## VIT_19s0090g00460 (aconitate hydratase) in Vitis vinifera

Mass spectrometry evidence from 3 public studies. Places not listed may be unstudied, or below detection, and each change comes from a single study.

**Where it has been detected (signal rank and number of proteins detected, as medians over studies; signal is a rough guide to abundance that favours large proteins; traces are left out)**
- berry skin | #22 of 1000 (1 study)
- berry skin (Vitis vinifera with Vitis berlandieri with Vitis riparia) | #27 of 1000 (1 study)
- berry skin (Vitis vinifera with Vitis labrusca) | #29 of 820 (1 study)
- young leaf (Vitis vinifera with Grapevine red blotch virus) | #110 of 2400 (1 study)
- young leaf | #120 of 2400 (1 study)
- leaf | #130 of 2900 (1 study)
- leaf (Vitis vinifera with Grapevine red blotch virus) | #140 of 3000 (1 study)
- leaf petiole (Vitis vinifera with Grapevine red blotch virus) | #230 of 4000 (1 study)
- leaf petiole | #320 of 3900 (1 study)
- berry mesocarp | #330 of 1400 (1 study)

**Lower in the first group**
- post-veraison vs veraison [berry mesocarp of Niagara Rosada grapevine]: 1.5-fold (n=3)